# Protein content of human RPMI-7951 melanoma cells (1 to 272 of 8169)

RPMI-7951 is a human melanoma cell line, classed by its supplier as derived from a metastasis. Cells were grown in DMEM with fetal bovine serum, harvested near confluence and lysed whole in urea for label-free data-independent acquisition mass spectrometry.

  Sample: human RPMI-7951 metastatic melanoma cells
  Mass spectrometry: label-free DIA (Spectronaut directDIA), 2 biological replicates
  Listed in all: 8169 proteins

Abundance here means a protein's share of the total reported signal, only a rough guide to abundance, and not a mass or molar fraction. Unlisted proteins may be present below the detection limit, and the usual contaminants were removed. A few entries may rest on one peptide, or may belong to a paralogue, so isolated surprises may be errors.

| gene name | accession | protein name | amount (%) |
| --- | --- | --- | --- |
| VIM | P08670 | Vimentin | 4.1 |
| ACTG1 | P63261 | Actin, cytoplasmic 2 | 2.4 |
| H2BC12/H2BC12L/H2BC5/… | O60814 | Histone H2B type 1-K | 2 |
| H2AC20/H2AC18 | Q16777 | Histone H2A type 2-C | 1.6 |
| TUBA1B | P68363 | Tubulin alpha-1B chain | 1.1 |
| TUBB4B | P68371 | Tubulin beta-4B chain | 0.9 |
| LGALS1 | P09382 | Galectin-1 | 0.88 |
| EEF1A1 | P68104 | Elongation factor 1-alpha 1 | 0.86 |
| GAPDH | P04406 | Glyceraldehyde-3-phosphate dehydrogenase | 0.64 |
| PKM | P14618 | Pyruvate kinase PKM | 0.64 |
| ANXA2 | P07355 | Annexin A2 | 0.57 |
| LMNA | P02545 | Prelamin-A/C | 0.52 |
| PPIA | P62937 | Peptidyl-prolyl cis-trans isomerase A | 0.5 |
| ENO1 | P06733 | Alpha-enolase | 0.47 |
| HSP90AB1 | P08238 | Heat shock protein HSP 90-beta | 0.45 |
| HNRNPA2B1 | P22626 | Heterogeneous nuclear ribonucleoproteins A2/B1 | 0.45 |
| TUBB | P07437 | Tubulin beta chain | 0.4 |
| ACTB | P60709 | Actin, cytoplasmic 1 | 0.4 |
| HSP90B1 | P14625 | Endoplasmin | 0.4 |
| H1-3 | P16402 | Histone H1.3 | 0.39 |
| CFL1 | P23528 | Cofilin-1 | 0.39 |
| H4C1 | P62805 | Histone H4 | 0.38 |
| PFN1 | P07737 | Profilin-1 | 0.35 |
| PDIA3 | P30101 | Protein disulfide-isomerase A3 | 0.33 |
| HSPE1 | P61604 | 10 kDa heat shock protein, mitochondrial | 0.33 |
| PGK1 | P00558 | Phosphoglycerate kinase 1 | 0.32 |
| HNRNPK | P61978 | Heterogeneous nuclear ribonucleoprotein K | 0.31 |
| HSPA8 | P11142 | Heat shock cognate 71 kDa protein | 0.31 |
| H3-3A | P84243 | Histone H3.3 | 0.3 |
| YWHAB | P31946 | 14-3-3 protein beta/alpha | 0.3 |
| TKT | P29401 | Transketolase | 0.3 |
| CALR | P27797 | Calreticulin | 0.29 |
| LDHA | P00338 | L-lactate dehydrogenase A chain | 0.29 |
| HNRNPC | P07910 | Heterogeneous nuclear ribonucleoproteins C1/C2 | 0.28 |
| TPM4 | P67936 | Tropomyosin alpha-4 chain | 0.26 |
| S100A6 | P06703 | Protein S100-A6 | 0.26 |
| PPIB | P23284 | Peptidyl-prolyl cis-trans isomerase B | 0.26 |
| ALDOA | P04075 | Fructose-bisphosphate aldolase A | 0.26 |
| S100A11 | P31949 | Protein S100-A11 | 0.26 |
| ATP5F1A | P25705 | ATP synthase F(1) complex subunit alpha, mitochondrial | 0.25 |
| YWHAZ | P63104 | 14-3-3 protein zeta/delta | 0.24 |
| TGM2 | P21980 | Protein-glutamine gamma-glutamyltransferase 2 | 0.24 |
| AHNAK | Q09666 | Neuroblast differentiation-associated protein AHNAK | 0.24 |
| TUBB2A | Q13885 | Tubulin beta-2A chain | 0.23 |
| NCL | P19338 | Nucleolin | 0.22 |
| HSPA5 | P11021 | Endoplasmic reticulum chaperone BiP | 0.22 |
| TPI1 | P60174 | Triosephosphate isomerase | 0.22 |
| CALM1/CALM2/CALM3 | P0DP23 | Calmodulin-1 | 0.21 |
| PTMA | P06454 | Prothymosin alpha | 0.2 |
| ACTN1 | P12814 | Alpha-actinin-1 | 0.2 |
| SERPINH1 | P50454 | Serpin H1 | 0.2 |
| HSPD1 | P10809 | 60 kDa heat shock protein, mitochondrial | 0.19 |
| LMNB2 | Q03252 | Lamin-B2 | 0.19 |
| RDX | P35241 | Radixin | 0.19 |
| HSPB1 | P04792 | Heat shock protein beta-1 | 0.18 |
| RPS27A | P62979 | Ubiquitin-ribosomal protein eS31 fusion protein | 0.18 |
| HSPA1A/HSPA1B | P0DMV8 | Heat shock 70 kDa protein 1A | 0.17 |
| PLEC | Q15149 | Plectin | 0.17 |
| YWHAQ | P27348 | 14-3-3 protein theta | 0.17 |
| FUCA2 | Q9BTY2 | Plasma alpha-L-fucosidase | 0.16 |
| RPLP2 | P05387 | Large ribosomal subunit protein P2 | 0.16 |
| MDH2 | P40926 | Malate dehydrogenase, mitochondrial | 0.16 |
| EEF1G | P26641 | Elongation factor 1-gamma | 0.16 |
| RPLP1 | P05386 | Large ribosomal subunit protein P1 | 0.16 |
| S100A10 | P60903 | Protein S100-A10 | 0.16 |
| HNRNPA1 | P09651 | Heterogeneous nuclear ribonucleoprotein A1 | 0.16 |
| HNRNPU | Q00839 | Heterogeneous nuclear ribonucleoprotein U | 0.16 |
| NPM1 | P06748 | Nucleophosmin | 0.15 |
| EEF2 | P13639 | Elongation factor 2 | 0.15 |
| ANXA5 | P08758 | Annexin A5 | 0.15 |
| ANKRD36/ANKRD36C/ANKRD36B | A6QL64 | Ankyrin repeat domain-containing protein 36A | 0.15 |
| TXN | P10599 | Thioredoxin | 0.15 |
| RPL4 | P36578 | Large ribosomal subunit protein uL4 | 0.15 |
| CALU | O43852 | Calumenin | 0.15 |
| HNRNPH1 | P31943 | Heterogeneous nuclear ribonucleoprotein H | 0.15 |
| NONO | Q15233 | Non-POU domain-containing octamer-binding protein | 0.15 |
| ATP5F1B | P06576 | ATP synthase F(1) complex subunit beta, mitochondrial | 0.15 |
| PCBP1 | Q15365 | Poly(rC)-binding protein 1 | 0.14 |
| CTSB | P07858 | Cathepsin B | 0.14 |
| HNRNPD | Q14103 | Heterogeneous nuclear ribonucleoprotein D0 | 0.14 |
| C10orf67 | Q8IYJ2 | Uncharacterized protein C10orf67, mitochondrial | 0.14 |
| TUBA3C/TUBA3D | P0DPH7 | Tubulin alpha-3C chain | 0.14 |
| NQO1 | P15559 | NAD(P)H dehydrogenase [quinone] 1 | 0.14 |
| PRDX1 | Q06830 | Peroxiredoxin-1 | 0.14 |
| ANP32A | P39687 | Acidic leucine-rich nuclear phosphoprotein 32 family member A | 0.14 |
| CLIC1 | O00299 | Chloride intracellular channel protein 1 | 0.14 |
| FLNA | P21333 | Filamin-A | 0.14 |
| SH3RF1 | Q7Z6J0 | E3 ubiquitin-protein ligase SH3RF1 | 0.14 |
| YWHAE | P62258 | 14-3-3 protein epsilon | 0.14 |
| SET | Q01105 | Protein SET | 0.13 |
| SRSF3 | P84103 | Serine/arginine-rich splicing factor 3 | 0.13 |
| SLAMF1 | Q13291 | Signaling lymphocytic activation molecule | 0.13 |
| MYH9 | P35579 | Myosin-9 | 0.13 |
| NME2 | P22392 | Nucleoside diphosphate kinase B | 0.13 |
| PDIA6 | Q15084 | Protein disulfide-isomerase A6 | 0.13 |
| GANAB | Q14697 | Neutral alpha-glucosidase AB | 0.13 |
| SRSF1 | Q07955 | Serine/arginine-rich splicing factor 1 | 0.13 |
| RAN | P62826 | GTP-binding nuclear protein Ran | 0.13 |
| PCBP2 | Q15366 | Poly(rC)-binding protein 2 | 0.12 |
| SH3BGRL3 | Q9H299 | SH3 domain-binding glutamic acid-rich-like protein 3 | 0.12 |
| UBA1 | P22314 | Ubiquitin-like modifier-activating enzyme 1 | 0.12 |
| SFPQ | P23246 | Splicing factor, proline- and glutamine-rich | 0.12 |
| TAGLN2 | P37802 | Transgelin-2 | 0.12 |
| RPS25 | P62851 | Small ribosomal subunit protein eS25 | 0.12 |
| HNRNPA3 | P51991 | Heterogeneous nuclear ribonucleoprotein A3 | 0.12 |
| EIF4A1 | P60842 | Eukaryotic initiation factor 4A-I | 0.12 |
| H2BC26 | Q8N257 | Histone H2B type 3-B | 0.12 |
| PGAM1 | P18669 | Phosphoglycerate mutase 1 | 0.11 |
| RPL30 | P62888 | Large ribosomal subunit protein eL30 | 0.11 |
| RPL31 | P62899 | Large ribosomal subunit protein eL31 | 0.11 |
| DDX39B | Q13838 | Spliceosome RNA helicase DDX39B | 0.11 |
| RACK1 | P63244 | Small ribosomal subunit protein RACK1 | 0.11 |
| RPS12 | P25398 | Small ribosomal subunit protein eS12 | 0.11 |
| P4HB | P07237 | Protein disulfide-isomerase | 0.11 |
| TTYH2 | Q9BSA4 | Protein tweety homolog 2 | 0.11 |
| HLA-A | P04439 | HLA class I histocompatibility antigen, A alpha chain | 0.11 |
| STMN1 | P16949 | Stathmin | 0.11 |
| TRIM28 | Q13263 | Transcription intermediary factor 1-beta | 0.11 |
| PDIA4 | P13667 | Protein disulfide-isomerase A4 | 0.11 |
| RPS8 | P62241 | Small ribosomal subunit protein eS8 | 0.11 |
| IDH2 | P48735 | Isocitrate dehydrogenase [NADP], mitochondrial | 0.1 |
| RPL13A | P40429 | Large ribosomal subunit protein uL13 | 0.1 |
| ETHE1 | O95571 | Persulfide dioxygenase ETHE1, mitochondrial | 0.1 |
| SLC25A5 | P05141 | ADP/ATP translocase 2 | 0.1 |
| RPL8 | P62917 | Large ribosomal subunit protein uL2 | 0.1 |
| RPS10 | P46783 | Small ribosomal subunit protein eS10 | 0.1 |
| ILF3 | Q12906 | Interleukin enhancer-binding factor 3 | 0.1 |
| MYL6B | P14649 | Myosin light chain 6B | 0.1 |
| RPL23A | P62750 | Large ribosomal subunit protein uL23 | 0.1 |
| MYL12B/MYL12A | O14950 | Myosin regulatory light chain 12B | 0.1 |
| LDHB | P07195 | L-lactate dehydrogenase B chain | 0.1 |
| HSP90AA1 | P07900 | Heat shock protein HSP 90-alpha | 0.1 |
| ARF4 | P18085 | ADP-ribosylation factor 4 | 0.1 |
| HNRNPDL | O14979 | Heterogeneous nuclear ribonucleoprotein D-like | 0.1 |
| RPL19 | P84098 | Large ribosomal subunit protein eL19 | 0.099 |
| RPS18 | P62269 | Small ribosomal subunit protein uS13 | 0.099 |
| SRSF2 | Q01130 | Serine/arginine-rich splicing factor 2 | 0.098 |
| HNRNPM | P52272 | Heterogeneous nuclear ribonucleoprotein M | 0.097 |
| PTBP1 | P26599 | Polypyrimidine tract-binding protein 1 | 0.097 |
| ACTN4 | O43707 | Alpha-actinin-4 | 0.096 |
| RPSA | P08865 | Small ribosomal subunit protein uS2 | 0.096 |
| RPL6 | Q02878 | Large ribosomal subunit protein eL6 | 0.095 |
| RPS3 | P23396 | Small ribosomal subunit protein uS3 | 0.095 |
| MIF | P14174 | Macrophage migration inhibitory factor | 0.095 |
| TPD52L2 | O43399 | Tumor protein D54 | 0.094 |
| MAP4 | P27816 | Microtubule-associated protein 4 | 0.094 |
| CLTC | Q00610 | Clathrin heavy chain 1 | 0.094 |
| RPLP0 | P05388 | Large ribosomal subunit protein uL10 | 0.093 |
| PRDX6 | P30041 | Peroxiredoxin-6 | 0.093 |
| RPS7 | P62081 | Small ribosomal subunit protein eS7 | 0.093 |
| ILF2 | Q12905 | Interleukin enhancer-binding factor 2 | 0.093 |
| PSME1 | Q06323 | Proteasome activator complex subunit 1 | 0.093 |
| HSPA9 | P38646 | Stress-70 protein, mitochondrial | 0.092 |
| YBX1 | P67809 | Y-box-binding protein 1 | 0.092 |
| RPL27A | P46776 | Large ribosomal subunit protein uL15 | 0.09 |
| DDX17 | Q92841 | Probable ATP-dependent RNA helicase DDX17 | 0.09 |
| ANXA1 | P04083 | Annexin A1 | 0.09 |
| TMSB10 | P63313 | Thymosin beta-10 | 0.09 |
| H2AC21 | Q8IUE6 | Histone H2A type 2-B | 0.089 |
| SYNCRIP | O60506 | Heterogeneous nuclear ribonucleoprotein Q | 0.089 |
| RPL13 | P26373 | Large ribosomal subunit protein eL13 | 0.089 |
| PRDX5 | P30044 | Peroxiredoxin-5, mitochondrial | 0.089 |
| FAU | P62861 | Ubiquitin-like FUBI-ribosomal protein eS30 fusion protein | 0.089 |
| SNRPB | P14678 | Small nuclear ribonucleoprotein-associated proteins B and B' | 0.088 |
| RPL35 | P42766 | Large ribosomal subunit protein uL29 | 0.087 |
| XRCC6 | P12956 | X-ray repair cross-complementing protein 6 | 0.086 |
| ANTXR2 | P58335 | Anthrax toxin receptor 2 | 0.086 |
| RPL12 | P30050 | Large ribosomal subunit protein uL11 | 0.085 |
| RPS6 | P62753 | Small ribosomal subunit protein eS6 | 0.085 |
| HSP90AB3P | Q58FF7 | Putative heat shock protein HSP 90-beta-3 | 0.084 |
| XRCC5 | P13010 | X-ray repair cross-complementing protein 5 | 0.084 |
| GOT2 | P00505 | Aspartate aminotransferase, mitochondrial | 0.084 |
| HLA-B | P01889 | HLA class I histocompatibility antigen, B alpha chain | 0.084 |
| MSN | P26038 | Moesin | 0.084 |
| RPS19 | P39019 | Small ribosomal subunit protein eS19 | 0.084 |
| MYH11 | P35749 | Myosin-11 | 0.084 |
| HYOU1 | Q9Y4L1 | Hypoxia up-regulated protein 1 | 0.083 |
| TUBB6 | Q9BUF5 | Tubulin beta-6 chain | 0.083 |
| DPYSL5 | Q9BPU6 | Dihydropyrimidinase-related protein 5 | 0.083 |
| ARF1 | P84077 | ADP-ribosylation factor 1 | 0.082 |
| GDI2 | P50395 | Rab GDP dissociation inhibitor beta | 0.082 |
| RPS4Y1 | P22090 | Small ribosomal subunit protein eS4, Y isoform 1 | 0.082 |
| SNRPD3 | P62318 | Small nuclear ribonucleoprotein Sm D3 | 0.082 |
| VCP | P55072 | Transitional endoplasmic reticulum ATPase | 0.082 |
| DPYSL3 | Q14195 | Dihydropyrimidinase-related protein 3 | 0.08 |
| GPI | P06744 | Glucose-6-phosphate isomerase | 0.08 |
| MYH10 | P35580 | Myosin-10 | 0.08 |
| RPL11 | P62913 | Large ribosomal subunit protein uL5 | 0.08 |
| CCT3 | P49368 | T-complex protein 1 subunit gamma | 0.08 |
| CTSD | P07339 | Cathepsin D | 0.08 |
| GSN | P06396 | Gelsolin | 0.079 |
| RPL7A | P62424 | Large ribosomal subunit protein eL8 | 0.079 |
| P4HA1 | P13674 | Prolyl 4-hydroxylase subunit alpha-1 | 0.079 |
| RPL15 | P61313 | Large ribosomal subunit protein eL15 | 0.078 |
| RPS13 | P62277 | Small ribosomal subunit protein uS15 | 0.078 |
| RPL29 | P47914 | Large ribosomal subunit protein eL29 | 0.078 |
| MYL6 | P60660 | Myosin light polypeptide 6 | 0.078 |
| H1-4 | P10412 | Histone H1.4 | 0.078 |
| KIF5B | P33176 | Kinesin-1 heavy chain | 0.078 |
| RTN4 | Q9NQC3 | Reticulon-4 | 0.078 |
| PABPC1 | P11940 | Polyadenylate-binding protein 1 | 0.077 |
| BUB1 | O43683 | Mitotic checkpoint serine/threonine-protein kinase BUB1 | 0.077 |
| GSTP1 | P09211 | Glutathione S-transferase P | 0.077 |
| PARK7 | Q99497 | Parkinson disease protein 7 | 0.076 |
| RPL27 | P61353 | Large ribosomal subunit protein eL27 | 0.076 |
| RPL7 | P18124 | Large ribosomal subunit protein uL30 | 0.076 |
| RPN1 | P04843 | Dolichyl-diphosphooligosaccharide--protein glycosyltransferase subunit 1 | 0.076 |
| RPS3A | P61247 | Small ribosomal subunit protein eS1 | 0.075 |
| RPS20 | P60866 | Small ribosomal subunit protein uS10 | 0.075 |
| TUBAL3 | A6NHL2 | Tubulin alpha chain-like 3 | 0.074 |
| CCT8 | P50990 | T-complex protein 1 subunit theta | 0.074 |
| DHX9 | Q08211 | ATP-dependent RNA helicase A | 0.074 |
| KPNB1 | Q14974 | Importin subunit beta-1 | 0.074 |
| CLIC4 | Q9Y696 | Chloride intracellular channel protein 4 | 0.074 |
| CD44 | P16070 | CD44 antigen | 0.074 |
| RPL18 | Q07020 | Large ribosomal subunit protein eL18 | 0.073 |
| EIF4G3 | O43432 | Eukaryotic translation initiation factor 4 gamma 3 | 0.072 |
| MYH14 | Q7Z406 | Myosin-14 | 0.072 |
| RPL22 | P35268 | Large ribosomal subunit protein eL22 | 0.072 |
| EIF5A | P63241 | Eukaryotic translation initiation factor 5A-1 | 0.072 |
| GNB2 | P62879 | Guanine nucleotide-binding protein G(I)/G(S)/G(T) subunit beta-2 | 0.072 |
| STIP1 | P31948 | Stress-induced-phosphoprotein 1 | 0.071 |
| EEF1B2 | P24534 | Elongation factor 1-beta | 0.071 |
| VDAC1 | P21796 | Non-selective voltage-gated ion channel VDAC1 | 0.071 |
| RPL18A | Q02543 | Large ribosomal subunit protein eL20 | 0.071 |
| RPS2 | P15880 | Small ribosomal subunit protein uS5 | 0.07 |
| MVP | Q14764 | Major vault protein | 0.07 |
| BANF1 | O75531 | Barrier-to-autointegration factor | 0.07 |
| EFTUD2 | Q15029 | 116 kDa U5 small nuclear ribonucleoprotein component | 0.07 |
| LMNB1 | P20700 | Lamin-B1 | 0.069 |
| HM13 | Q8TCT9 | Signal peptide peptidase | 0.069 |
| ORC1 | Q13415 | Origin recognition complex subunit 1 | 0.069 |
| KHSRP | Q92945 | Far upstream element-binding protein 2 | 0.069 |
| YWHAG | P61981 | 14-3-3 protein gamma | 0.069 |
| CANX | P27824 | Calnexin | 0.068 |
| SEPTIN7 | Q16181 | Septin-7 | 0.067 |
| PLP2 | Q04941 | Proteolipid protein 2 | 0.067 |
| HADHB | P55084 | Trifunctional enzyme subunit beta, mitochondrial | 0.066 |
| RHOA | P61586 | Transforming protein RhoA | 0.066 |
| PRKCSH | P14314 | Glucosidase 2 subunit beta | 0.066 |
| PLOD3 | O60568 | Multifunctional procollagen lysine hydroxylase and glycosyltransferase LH3 | 0.066 |
| RPL35A | P18077 | Large ribosomal subunit protein eL33 | 0.066 |
| RPS28 | P62857 | Small ribosomal subunit protein eS28 | 0.066 |
| TPM3 | P06753 | Tropomyosin alpha-3 chain | 0.066 |
| ACTR3 | P61158 | Actin-related protein 3 | 0.066 |
| PHB1 | P35232 | Prohibitin 1 | 0.065 |
| ARHGDIA | P52565 | Rho GDP-dissociation inhibitor 1 | 0.065 |
| RRBP1 | Q9P2E9 | Ribosome-binding protein 1 | 0.065 |
| PHB2 | Q99623 | Prohibitin-2 | 0.065 |
| RPL9 | P32969 | Large ribosomal subunit protein uL6 | 0.065 |
| TAF15 | Q92804 | TATA-binding protein-associated factor 2N | 0.065 |
| MATR3 | P43243 | Matrin-3 | 0.065 |
| FLNB | O75369 | Filamin-B | 0.064 |
| VDAC2 | P45880 | Non-selective voltage-gated ion channel VDAC2 | 0.064 |
| FUBP1 | Q96AE4 | Far upstream element-binding protein 1 | 0.064 |
| SLC25A3 | Q00325 | Solute carrier family 25 member 3 | 0.064 |
| RCN1 | Q15293 | Reticulocalbin-1 | 0.064 |
| HDLBP | Q00341 | Vigilin | 0.063 |
| C1QBP | Q07021 | Complement component 1 Q subcomponent-binding protein, mitochondrial | 0.063 |
| MACROH2A1 | O75367 | Core histone macro-H2A.1 | 0.063 |
| HNRNPH3 | P31942 | Heterogeneous nuclear ribonucleoprotein H3 | 0.063 |
| RPS15A | P62244 | Small ribosomal subunit protein uS8 | 0.062 |
| CCT4 | P50991 | T-complex protein 1 subunit delta | 0.062 |
| NES | P48681 | Nestin | 0.062 |
| NAMPT | P43490 | Nicotinamide phosphoribosyltransferase | 0.062 |
| DPYSL2 | Q16555 | Dihydropyrimidinase-related protein 2 | 0.062 |
| RBM12 | Q9NTZ6 | RNA-binding protein 12 | 0.062 |
| TMSB4X | P62328 | Thymosin beta-4 | 0.062 |
| AHCY | P23526 | Adenosylhomocysteinase | 0.061 |
| RPS21 | P63220 | Small ribosomal subunit protein eS21 | 0.061 |
| DDOST | P39656 | Dolichyl-diphosphooligosaccharide--protein glycosyltransferase 48 kDa subunit | 0.061 |
| HNRNPR | O43390 | Heterogeneous nuclear ribonucleoprotein R | 0.061 |

Vimentin is by far the most abundant protein, well above actin and the histones. Galectin-1, annexin A2, transglutaminase 2 and AHNAK are also prominent, a pattern typical of mesenchymal-like, migratory cells.